# Exportin 7 (XPO7), Bos taurus [A1A4I8]

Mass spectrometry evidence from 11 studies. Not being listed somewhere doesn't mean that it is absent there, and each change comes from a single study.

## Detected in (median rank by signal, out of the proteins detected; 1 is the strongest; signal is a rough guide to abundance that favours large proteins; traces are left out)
kidney	#700 of 5200 (1 study)
arcuate nucleus	#720 of 4300 (1 study)
submandibular gland	#650 of 3100 (1 study)
rumen epithelium	#1100 of 3000 (1 study)
anterior pituitary	#1600 of 3800 (1 study)
sperm	#1300 of 2100 (2 studies, 1200 to 1400)
granulosa cells	#1900 of 4100 (1 study)
MDBK cells (Bos taurus with Caprine alphaherpesvirus 1)	#1700 of 3100 (1 study)
MDBK cells	#1800 of 3100 (1 study)
myoblasts	#2700 of 4800 (1 study)
testis	#2700 of 4400 (1 study)